# YWHAQ 14_3_3 domain-containing protein, Cavia porcellus

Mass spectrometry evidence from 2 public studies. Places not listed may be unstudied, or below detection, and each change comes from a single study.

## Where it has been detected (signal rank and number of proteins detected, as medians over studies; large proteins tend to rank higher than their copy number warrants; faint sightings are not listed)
- choroid	#350 of 6700 (1 study)
- sclera	#630 of 6100 (1 study)
- cochlea	#300 of 1300 (1 study)
- retina	#1100 of 6600 (1 study)